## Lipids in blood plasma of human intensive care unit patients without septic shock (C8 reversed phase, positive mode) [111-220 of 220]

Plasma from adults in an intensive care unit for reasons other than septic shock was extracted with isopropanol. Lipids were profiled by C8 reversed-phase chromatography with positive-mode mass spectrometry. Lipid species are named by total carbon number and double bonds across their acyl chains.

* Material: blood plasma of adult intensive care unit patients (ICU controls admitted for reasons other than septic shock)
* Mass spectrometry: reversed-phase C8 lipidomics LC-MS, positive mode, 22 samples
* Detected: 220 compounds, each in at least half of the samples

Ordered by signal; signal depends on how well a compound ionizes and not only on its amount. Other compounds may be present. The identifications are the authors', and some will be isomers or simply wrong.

* PE 38:6
* TG 49:1
* TG 56:2
* DG 38:5
* Cer 18:1;O2/24:0
* PE P-38:6
* DG 36:1
* PC P-40:7
* TG 52:0
* TG 46:0
* PE P-36:5
* DG 32:0
* LPC 22:6
* TG 52:7
* TG 49:3
* PE 34:0
* TG 55:3
* TG 46:3
* PE 36:4
* PE 36:0
* MG 18:0
* PC 34:4
* TG 58:11
* TG 44:1
* PE P-38:7
* PE 40:6
* DG 32:1
* Cer 18:1;O2/24:1
* PE 34:2
* PE P-40:7
* LPC 14:0
* LPC 20:4
* PI 38:4
* TG 50:6
* TG 60:12
* CE 14:0
* PE 36:3
* CE 22:5 | seen in 21 of 22
* PE P-36:3
* PC P-36:5
* TG 44:2
* DG 34:0
* DG 34:3
* TG 54:10
* TG 55:2
* Cer 18:1;O2/22:0
* PC P-36:1
* TG 47:1
* TG 44:0
* TG 54:8
* PS 34:0
* TG 47:2
* TG 48:5
* PS 40:6
* TG 56:10
* DG 36:0
* PE 36:1
* LPC 20:5
* DG 38:4
* TG 56:1
* PE P-38:3
* TG 46:4
* PC 30:1
* Coenzyme Q10
* LPE 18:0
* LPE 18:2
* PE P-36:4
* LPE 20:4
* PE P-34:3 | seen in 21 of 22
* CE 22:4 | seen in 21 of 22
* TG 51:0
* TG 49:0
* TG 42:0
* Campesterol
* Cer 18:1;O2/16:0
* LPE 18:1
* PC 40:10
* N-Oleoylethanolamine | seen in 20 of 22
* PE P-34:2
* LPE 22:6
* LPE 16:0
* PE P-36:2
* DG 32:2
* TG 47:0
* TG 45:1
* TG 45:2
* TG 54:9
* PE P-42:11
* TG 45:0
* LPE 22:0
* DG 30:0 | seen in 20 of 22
* PE P-36:1
* PC P-34:5 | seen in 21 of 22
* PI 34:2
* PI 34:1
* PI 36:4
* PS 38:6
* Palmitoylethanolamide
* PE 32:0
* TG 45:3 | seen in 21 of 22
* TG 43:1 | seen in 21 of 22
* TG 43:0
* 7-Dehydrodesmosterol
* MG 16:1
* PE 32:1 | seen in 21 of 22
* MG 14:1
* Sphingosine
* PC 36:4;O
* TG 43:2 | seen in 11 of 22
* TG 41:0 | seen in 11 of 22